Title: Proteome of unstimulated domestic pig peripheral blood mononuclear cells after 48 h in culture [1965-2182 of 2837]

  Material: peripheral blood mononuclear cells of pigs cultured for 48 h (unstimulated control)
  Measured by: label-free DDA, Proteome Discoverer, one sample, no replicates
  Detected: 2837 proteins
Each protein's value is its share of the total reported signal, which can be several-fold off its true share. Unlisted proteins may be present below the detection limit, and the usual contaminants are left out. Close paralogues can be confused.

{"symbol": "NUP153", "protein_name": "NUP153 HGNC Symbol", "abundance (ppm)": 19}
{"symbol": "OCIAD1", "protein_name": "OCIAD1 HGNC Symbol", "abundance (ppm)": 19}
{"symbol": "DCTN3", "protein_name": "Dynactin subunit 3", "abundance (ppm)": 19}
{"symbol": "ECI1", "protein_name": "ECI1 HGNC Symbol", "abundance (ppm)": 19}
{"symbol": "NEK7", "protein_name": "NEK7 HGNC Symbol", "abundance (ppm)": 19}
{"symbol": "AGL", "protein_name": "AGL HGNC Symbol", "abundance (ppm)": 19}
{"symbol": "SEC61A1", "protein_name": "SEC61A1 HumanOrth", "abundance (ppm)": 19}
{"symbol": "NDUFA7", "protein_name": "NDUFA7 HumanOrth", "abundance (ppm)": 19}
{"symbol": "PDCD11", "protein_name": "PDCD11 HumanOrth", "abundance (ppm)": 19}
{"symbol": "NTAN1", "protein_name": "NTAN1 HGNC Symbol", "abundance (ppm)": 19}
{"symbol": "C17orf62", "protein_name": "C17orf62 HGNC Symbol", "abundance (ppm)": 19}
{"symbol": "GCLC", "protein_name": "GCLC HGNC Symbol", "abundance (ppm)": 19}
{"symbol": "GSTM3", "protein_name": "GSTM3 HGNC Symbol", "abundance (ppm)": 19}
{"symbol": "SMAP2", "protein_name": "SMAP2 m-curated", "abundance (ppm)": 19}
{"symbol": "NAT1", "protein_name": "NAT1 HumanOrth", "abundance (ppm)": 19}
{"symbol": "GCA", "protein_name": "GCA Clone-based (Vega)", "abundance (ppm)": 19}
{"symbol": "TBC1D1", "protein_name": "TBC1D1 HGNC Symbol", "abundance (ppm)": 19}
{"symbol": "MARCKSL1", "protein_name": "MARCKSL1 HumanOrth", "abundance (ppm)": 19}
{"symbol": "PLEKHA2", "protein_name": "PLEKHA2 HGNC Symbol", "abundance (ppm)": 19}
{"symbol": "SPAG7", "protein_name": "SPAG7 HGNC Symbol", "abundance (ppm)": 19}
{"symbol": "POLR2L", "protein_name": "POLR2L HumanOrth", "abundance (ppm)": 19}
{"symbol": "SMPD4", "protein_name": "SMPD4 HGNC Symbol", "abundance (ppm)": 19}
{"symbol": "GIMAP8", "protein_name": "GIMAP8 HGNC Symbol", "abundance (ppm)": 19}
{"symbol": "LAMTOR2", "protein_name": "LAMTOR2 HGNC Symbol", "abundance (ppm)": 19}
{"symbol": "PSMD10", "protein_name": "", "abundance (ppm)": 19}
{"symbol": "SAAL1", "protein_name": "SAAL1 HGNC Symbol", "abundance (ppm)": 18}
{"symbol": "DPM1", "protein_name": "", "abundance (ppm)": 18}
{"symbol": "LIG1", "protein_name": "LIG1 HGNC Symbol", "abundance (ppm)": 18}
{"symbol": "DRG1", "protein_name": "DRG1 HGNC Symbol", "abundance (ppm)": 18}
{"symbol": "ITGAM", "protein_name": "ITGAM Clone-based (Vega)", "abundance (ppm)": 18}
{"symbol": "OARD1", "protein_name": "OARD1 m-curated", "abundance (ppm)": 18}
{"symbol": "PPP6R3", "protein_name": "PPP6R3 HGNC Symbol", "abundance (ppm)": 18}
{"symbol": "UPF2", "protein_name": "UPF2 HumanOrth", "abundance (ppm)": 18}
{"symbol": "PEF1", "protein_name": "PEF1 HGNC Symbol", "abundance (ppm)": 18}
{"symbol": "TMED4", "protein_name": "TMED4 HGNC Symbol", "abundance (ppm)": 18}
{"symbol": "LAS1L", "protein_name": "LAS1L HGNC Symbol", "abundance (ppm)": 18}
{"symbol": "TATDN1", "protein_name": "TATDN1 HGNC Symbol", "abundance (ppm)": 18}
{"symbol": "DAXX", "protein_name": "DAXX HGNC Symbol", "abundance (ppm)": 18}
{"symbol": "TRMT6", "protein_name": "TRMT6 HGNC Symbol", "abundance (ppm)": 18}
{"symbol": "DIS3L", "protein_name": "DIS3L HumanOrth", "abundance (ppm)": 18}
{"symbol": "PFAS", "protein_name": "PFAS HGNC Symbol", "abundance (ppm)": 18}
{"symbol": "NRAS", "protein_name": "", "abundance (ppm)": 18}
{"symbol": "AQR", "protein_name": "AQR HumanOrth", "abundance (ppm)": 18}
{"symbol": "VIL1", "protein_name": "VIL1 HGNC Symbol", "abundance (ppm)": 18}
{"symbol": "SNW1", "protein_name": "SNW1 HGNC Symbol", "abundance (ppm)": 18}
{"symbol": "MRRF", "protein_name": "MRRF HGNC Symbol", "abundance (ppm)": 18}
{"symbol": "RHEB", "protein_name": "RHEB HGNC Symbol", "abundance (ppm)": 18}
{"symbol": "NOC4L", "protein_name": "NOC4L HGNC Symbol", "abundance (ppm)": 18}
{"symbol": "SAP30BP", "protein_name": "SAP30BP HGNC Symbol", "abundance (ppm)": 17}
{"symbol": "PROSC", "protein_name": "PROSC HGNC Symbol", "abundance (ppm)": 17}
{"symbol": "RPL26L1", "protein_name": "RPL26L1 HGNC Symbol", "abundance (ppm)": 17}
{"symbol": "FBP1", "protein_name": "FBP1 HGNC Symbol", "abundance (ppm)": 17}
{"symbol": "LRRC47", "protein_name": "LRRC47 HGNC Symbol", "abundance (ppm)": 17}
{"symbol": "SAA4", "protein_name": "", "abundance (ppm)": 17}
{"symbol": "XRCC6", "protein_name": "XRCC6 HGNC Symbol", "abundance (ppm)": 17}
{"symbol": "MGEA5", "protein_name": "MGEA5 HGNC Symbol", "abundance (ppm)": 17}
{"symbol": "NDUFA11", "protein_name": "NDUFA11 HumanOrth", "abundance (ppm)": 17}
{"symbol": "HIBADH", "protein_name": "HIBADH HumanOrth", "abundance (ppm)": 17}
{"symbol": "CGAS", "protein_name": "Cyclic GMP-AMP synthase", "abundance (ppm)": 17}
{"symbol": "SRP54", "protein_name": "SRP54 HGNC Symbol", "abundance (ppm)": 17}
{"symbol": "ECM29", "protein_name": "ECM29 m-curated", "abundance (ppm)": 17}
{"symbol": "ALDH3A2", "protein_name": "ALDH3A2 HGNC Symbol", "abundance (ppm)": 17}
{"symbol": "SKAP2", "protein_name": "SKAP2 HumanOrth", "abundance (ppm)": 17}
{"symbol": "PPWD1", "protein_name": "PPWD1 HumanOrth", "abundance (ppm)": 17}
{"symbol": "ARHGAP17", "protein_name": "ARHGAP17 HGNC Symbol", "abundance (ppm)": 17}
{"symbol": "PRKCH", "protein_name": "PRKCH m-curated", "abundance (ppm)": 17}
{"symbol": "COQ9", "protein_name": "COQ9 HGNC Symbol", "abundance (ppm)": 17}
{"symbol": "SMAD2", "protein_name": "", "abundance (ppm)": 17}
{"symbol": "NCAPG2", "protein_name": "NCAPG2 HumanOrth", "abundance (ppm)": 17}
{"symbol": "GTF2B", "protein_name": "GTF2B HGNC Symbol", "abundance (ppm)": 17}
{"symbol": "AGFG2", "protein_name": "AGFG2 HGNC Symbol", "abundance (ppm)": 17}
{"symbol": "MOB3A", "protein_name": "MOB3A HGNC Symbol", "abundance (ppm)": 17}
{"symbol": "ATP6V1D", "protein_name": "ATP6V1D HGNC Symbol", "abundance (ppm)": 17}
{"symbol": "NCK1", "protein_name": "NCK1 HGNC Symbol", "abundance (ppm)": 17}
{"symbol": "PTPN2", "protein_name": "PTPN2 HGNC Symbol", "abundance (ppm)": 17}
{"symbol": "IFI35", "protein_name": "IFI35 HGNC Symbol", "abundance (ppm)": 17}
{"symbol": "BID", "protein_name": "BH3-interacting domain death agonist", "abundance (ppm)": 17}
{"symbol": "QRICH1", "protein_name": "QRICH1 HGNC Symbol", "abundance (ppm)": 17}
{"symbol": "ICAM2", "protein_name": "ICAM2 HGNC Symbol", "abundance (ppm)": 17}
{"symbol": "TSC22D4", "protein_name": "TSC22D4 HumanOrth", "abundance (ppm)": 17}
{"symbol": "THEMIS2", "protein_name": "THEMIS2 HGNC Symbol", "abundance (ppm)": 16}
{"symbol": "CCDC58", "protein_name": "CCDC58 HGNC Symbol", "abundance (ppm)": 16}
{"symbol": "MEMO1", "protein_name": "MEMO1 HGNC Symbol", "abundance (ppm)": 16}
{"symbol": "ERLIN2", "protein_name": "ERLIN2 HGNC Symbol", "abundance (ppm)": 16}
{"symbol": "PPP1R2", "protein_name": "PPP1R2 HumanOrth", "abundance (ppm)": 16}
{"symbol": "ARL2", "protein_name": "ARL2 HumanOrth", "abundance (ppm)": 16}
{"symbol": "AOAH", "protein_name": "AOAH HGNC Symbol", "abundance (ppm)": 16}
{"symbol": "HIBCH", "protein_name": "HIBCH HGNC Symbol", "abundance (ppm)": 16}
{"symbol": "DIABLO", "protein_name": "DIABLO HumanOrth", "abundance (ppm)": 16}
{"symbol": "TBC1D15", "protein_name": "TBC1D15 HGNC Symbol", "abundance (ppm)": 16}
{"symbol": "ZC3H14", "protein_name": "ZC3H14 HGNC Symbol", "abundance (ppm)": 16}
{"symbol": "RER1", "protein_name": "RER1 HumanOrth", "abundance (ppm)": 16}
{"symbol": "SMUG1", "protein_name": "SMUG1 HGNC Symbol", "abundance (ppm)": 16}
{"symbol": "PTS", "protein_name": "PTS HGNC Symbol", "abundance (ppm)": 16}
{"symbol": "POFUT1", "protein_name": "", "abundance (ppm)": 16}
{"symbol": "FKBP8", "protein_name": "FKBP8 HGNC Symbol", "abundance (ppm)": 16}
{"symbol": "PPP1R14B", "protein_name": "", "abundance (ppm)": 16}
{"symbol": "CSNK2A2", "protein_name": "", "abundance (ppm)": 16}
{"symbol": "HTRA2", "protein_name": "HTRA2 HumanOrth", "abundance (ppm)": 16}
{"symbol": "RRS1", "protein_name": "RRS1 HGNC Symbol", "abundance (ppm)": 16}
{"symbol": "STRN4", "protein_name": "STRN4 HGNC Symbol", "abundance (ppm)": 16}
{"symbol": "MT-CO1", "protein_name": "Cytochrome c oxidase subunit 1", "abundance (ppm)": 16}
{"symbol": "NPTN", "protein_name": "NPTN HGNC Symbol", "abundance (ppm)": 16}
{"symbol": "TPX2", "protein_name": "TPX2 HumanOrth", "abundance (ppm)": 16}
{"symbol": "PTPRE", "protein_name": "PTPRE HGNC Symbol", "abundance (ppm)": 16}
{"symbol": "RNF40", "protein_name": "RNF40 HGNC Symbol", "abundance (ppm)": 16}
{"symbol": "TIMM9", "protein_name": "TIMM9 HGNC Symbol", "abundance (ppm)": 16}
{"symbol": "WDR74", "protein_name": "WDR74 HGNC Symbol", "abundance (ppm)": 16}
{"symbol": "RAB3GAP2", "protein_name": "RAB3GAP2 HGNC Symbol", "abundance (ppm)": 16}
{"symbol": "POLDIP3", "protein_name": "POLDIP3 HGNC Symbol", "abundance (ppm)": 15}
{"symbol": "SNX9", "protein_name": "SNX9 HGNC Symbol", "abundance (ppm)": 15}
{"symbol": "TMEM33", "protein_name": "TMEM33 HGNC Symbol", "abundance (ppm)": 15}
{"symbol": "SLC25A1", "protein_name": "SLC25A1 HGNC Symbol", "abundance (ppm)": 15}
{"symbol": "WDFY4", "protein_name": "WDFY4 HGNC Symbol", "abundance (ppm)": 15}
{"symbol": "MAP4K2", "protein_name": "MAP4K2 HGNC Symbol", "abundance (ppm)": 15}
{"symbol": "TBC1D10C", "protein_name": "TBC1D10C HGNC Symbol", "abundance (ppm)": 15}
{"symbol": "STAMBP", "protein_name": "STAMBP HGNC Symbol", "abundance (ppm)": 15}
{"symbol": "NCSTN", "protein_name": "NCSTN HGNC Symbol", "abundance (ppm)": 15}
{"symbol": "CDC73", "protein_name": "CDC73 HumanOrth", "abundance (ppm)": 15}
{"symbol": "PRKAG1", "protein_name": "", "abundance (ppm)": 15}
{"symbol": "ARFGAP2", "protein_name": "ARFGAP2 HumanOrth", "abundance (ppm)": 15}
{"symbol": "EXOSC8", "protein_name": "EXOSC8 HGNC Symbol", "abundance (ppm)": 15}
{"symbol": "ADI1", "protein_name": "ADI1 HGNC Symbol", "abundance (ppm)": 15}
{"symbol": "PUS7", "protein_name": "PUS7 HGNC Symbol", "abundance (ppm)": 15}
{"symbol": "MBOAT7", "protein_name": "MBOAT7 HGNC Symbol", "abundance (ppm)": 15}
{"symbol": "USP9X", "protein_name": "USP9X Clone-based (Vega)", "abundance (ppm)": 15}
{"symbol": "NCBP2", "protein_name": "NCBP2 Clone-based (Vega)", "abundance (ppm)": 15}
{"symbol": "ACOT13", "protein_name": "ACOT13 HGNC Symbol", "abundance (ppm)": 15}
{"symbol": "THOC1", "protein_name": "THOC1 HGNC Symbol", "abundance (ppm)": 15}
{"symbol": "APIP", "protein_name": "APIP HGNC Symbol", "abundance (ppm)": 15}
{"symbol": "ROCK1", "protein_name": "ROCK1 HGNC Symbol", "abundance (ppm)": 15}
{"symbol": "CEBPZ", "protein_name": "CEBPZ HGNC Symbol", "abundance (ppm)": 15}
{"symbol": "FAM50A", "protein_name": "FAM50A HGNC Symbol", "abundance (ppm)": 15}
{"symbol": "FUBP3", "protein_name": "FUBP3 HGNC Symbol", "abundance (ppm)": 15}
{"symbol": "PPP4R2", "protein_name": "PPP4R2 HumanOrth", "abundance (ppm)": 15}
{"symbol": "OPTN", "protein_name": "", "abundance (ppm)": 15}
{"symbol": "EBNA1BP2", "protein_name": "EBNA1BP2 HGNC Symbol", "abundance (ppm)": 15}
{"symbol": "RRAGA", "protein_name": "RRAGA HGNC Symbol", "abundance (ppm)": 15}
{"symbol": "RPP30", "protein_name": "RPP30 HGNC Symbol", "abundance (ppm)": 15}
{"symbol": "CDIPT", "protein_name": "CDIPT UniProtKB Gene Name", "abundance (ppm)": 15}
{"symbol": "TRIP12", "protein_name": "", "abundance (ppm)": 15}
{"symbol": "SPTLC2", "protein_name": "SPTLC2 HGNC Symbol", "abundance (ppm)": 14}
{"symbol": "CLIP1", "protein_name": "CLIP1 HGNC Symbol", "abundance (ppm)": 14}
{"symbol": "COMMD3", "protein_name": "COMMD3 HGNC Symbol", "abundance (ppm)": 14}
{"symbol": "MTX1", "protein_name": "", "abundance (ppm)": 14}
{"symbol": "CCDC25", "protein_name": "CCDC25 HGNC Symbol", "abundance (ppm)": 14}
{"symbol": "IKBKG", "protein_name": "IKBKG UniProtKB Gene Name", "abundance (ppm)": 14}
{"symbol": "RPS6KA1", "protein_name": "RPS6KA1 HGNC Symbol", "abundance (ppm)": 14}
{"symbol": "KIF2A", "protein_name": "KIF2A HGNC Symbol", "abundance (ppm)": 14}
{"symbol": "NELFB", "protein_name": "NELFB HGNC Symbol", "abundance (ppm)": 14}
{"symbol": "MRPL38", "protein_name": "MRPL38 HGNC Symbol", "abundance (ppm)": 14}
{"symbol": "TXNDC12", "protein_name": "TXNDC12 HGNC Symbol", "abundance (ppm)": 14}
{"symbol": "GALNS", "protein_name": "GALNS HGNC Symbol", "abundance (ppm)": 14}
{"symbol": "CCS", "protein_name": "CCS HumanOrth", "abundance (ppm)": 14}
{"symbol": "ERGIC1", "protein_name": "ERGIC1 HGNC Symbol", "abundance (ppm)": 14}
{"symbol": "USP39", "protein_name": "USP39 HumanOrth", "abundance (ppm)": 14}
{"symbol": "TPMT", "protein_name": "TPMT HGNC Symbol", "abundance (ppm)": 14}
{"symbol": "CHMP5", "protein_name": "CHMP5 HGNC Symbol", "abundance (ppm)": 14}
{"symbol": "RAB5A", "protein_name": "RAB5A HGNC Symbol", "abundance (ppm)": 14}
{"symbol": "WBP2", "protein_name": "WBP2 HGNC Symbol", "abundance (ppm)": 14}
{"symbol": "ZC3H15", "protein_name": "ZC3H15 HGNC Symbol", "abundance (ppm)": 14}
{"symbol": "ITPA", "protein_name": "ITPA HGNC Symbol", "abundance (ppm)": 14}
{"symbol": "WDR43", "protein_name": "WDR43 HumanOrth", "abundance (ppm)": 14}
{"symbol": "PICALM", "protein_name": "PICALM HumanOrth", "abundance (ppm)": 14}
{"symbol": "CNOT3", "protein_name": "CNOT3 HGNC Symbol", "abundance (ppm)": 14}
{"symbol": "PAF1", "protein_name": "PAF1 Clone-based (Vega)", "abundance (ppm)": 14}
{"symbol": "CWC27", "protein_name": "CWC27 HGNC Symbol", "abundance (ppm)": 14}
{"symbol": "KRAS", "protein_name": "KRAS HGNC Symbol", "abundance (ppm)": 14}
{"symbol": "VPS4A", "protein_name": "VPS4A HumanOrth", "abundance (ppm)": 14}
{"symbol": "TBCD", "protein_name": "TBCD HGNC Symbol", "abundance (ppm)": 14}
{"symbol": "STT3B", "protein_name": "STT3B HGNC Symbol", "abundance (ppm)": 14}
{"symbol": "NAA50", "protein_name": "NAA50 HGNC Symbol", "abundance (ppm)": 14}
{"symbol": "CTPS2", "protein_name": "CTPS2 HGNC Symbol", "abundance (ppm)": 14}
{"symbol": "CHTOP", "protein_name": "CHTOP UniProtKB Gene Name", "abundance (ppm)": 14}
{"symbol": "USP10", "protein_name": "USP10 HumanOrth", "abundance (ppm)": 14}
{"symbol": "NDUFC2", "protein_name": "NDUFC2 HumanOrth", "abundance (ppm)": 14}
{"symbol": "TRIM21", "protein_name": "TRIM21 HGNC Symbol", "abundance (ppm)": 14}
{"symbol": "SLC4A1AP", "protein_name": "SLC4A1AP HGNC Symbol", "abundance (ppm)": 14}
{"symbol": "XPC", "protein_name": "XPC HGNC Symbol", "abundance (ppm)": 14}
{"symbol": "DDX50", "protein_name": "DDX50 HGNC Symbol", "abundance (ppm)": 14}
{"symbol": "HMGCL", "protein_name": "HMGCL HGNC Symbol", "abundance (ppm)": 14}
{"symbol": "CCDC6", "protein_name": "CCDC6 HGNC Symbol", "abundance (ppm)": 14}
{"symbol": "HDGFRP2", "protein_name": "HDGFRP2 m-curated", "abundance (ppm)": 14}
{"symbol": "WDR91", "protein_name": "WDR91 HGNC Symbol", "abundance (ppm)": 14}
{"symbol": "C14orf142", "protein_name": "C14orf142 HGNC Symbol", "abundance (ppm)": 14}
{"symbol": "FN3KRP", "protein_name": "FN3KRP HGNC Symbol", "abundance (ppm)": 13}
{"symbol": "SMC2", "protein_name": "SMC2 HumanOrth", "abundance (ppm)": 13}
{"symbol": "ZCCHC8", "protein_name": "ZCCHC8 HumanOrth", "abundance (ppm)": 13}
{"symbol": "HPF1", "protein_name": "HPF1 m-curated", "abundance (ppm)": 13}
{"symbol": "AKAP13", "protein_name": "AKAP13 HGNC Symbol", "abundance (ppm)": 13}
{"symbol": "CUL4A", "protein_name": "CUL4A HGNC Symbol", "abundance (ppm)": 13}
{"symbol": "MYO9B", "protein_name": "MYO9B HumanOrth", "abundance (ppm)": 13}
{"symbol": "DOCK4", "protein_name": "DOCK4 HumanOrth", "abundance (ppm)": 13}
{"symbol": "GMIP", "protein_name": "GMIP HGNC Symbol", "abundance (ppm)": 13}
{"symbol": "PCNP", "protein_name": "PCNP HGNC Symbol", "abundance (ppm)": 13}
{"symbol": "FUK", "protein_name": "FUK HGNC Symbol", "abundance (ppm)": 13}
{"symbol": "TIAM1", "protein_name": "TIAM1 HGNC Symbol", "abundance (ppm)": 13}
{"symbol": "UBASH3A", "protein_name": "UBASH3A HGNC Symbol", "abundance (ppm)": 13}
{"symbol": "RNMT", "protein_name": "RNMT HumanOrth", "abundance (ppm)": 13}
{"symbol": "PRPF38A", "protein_name": "PRPF38A HGNC Symbol", "abundance (ppm)": 13}
{"symbol": "POLD1", "protein_name": "POLD1 HGNC Symbol", "abundance (ppm)": 13}
{"symbol": "FUCA2", "protein_name": "FUCA2 HGNC Symbol", "abundance (ppm)": 13}
{"symbol": "TRRAP", "protein_name": "TRRAP HGNC Symbol", "abundance (ppm)": 13}
{"symbol": "EXOC2", "protein_name": "EXOC2 HGNC Symbol", "abundance (ppm)": 13}
{"symbol": "SERPINB2", "protein_name": "SERPINB2 HGNC Symbol", "abundance (ppm)": 13}
{"symbol": "NSDHL", "protein_name": "NSDHL HGNC Symbol", "abundance (ppm)": 13}
{"symbol": "NTPCR", "protein_name": "NTPCR HGNC Symbol", "abundance (ppm)": 13}
{"symbol": "TMEM120A", "protein_name": "TMEM120A HGNC Symbol", "abundance (ppm)": 13}
{"symbol": "NCAPG", "protein_name": "NCAPG HGNC Symbol", "abundance (ppm)": 13}
{"symbol": "UNC13D", "protein_name": "UNC13D HGNC Symbol", "abundance (ppm)": 13}
{"symbol": "CC2D1B", "protein_name": "CC2D1B HumanOrth", "abundance (ppm)": 13}
{"symbol": "VAPA", "protein_name": "VAPA HGNC Symbol", "abundance (ppm)": 13}
{"symbol": "MOGS", "protein_name": "MOGS HumanOrth", "abundance (ppm)": 13}
{"symbol": "HEXIM1", "protein_name": "HEXIM1 HGNC Symbol", "abundance (ppm)": 13}
{"symbol": "ZPR1", "protein_name": "ZPR1 m-curated", "abundance (ppm)": 13}
{"symbol": "CDS2", "protein_name": "CDS2 HGNC Symbol", "abundance (ppm)": 13}
{"symbol": "NCBP3", "protein_name": "NCBP3 m-curated", "abundance (ppm)": 13}
{"symbol": "TRMT2A", "protein_name": "TRMT2A HGNC Symbol", "abundance (ppm)": 13}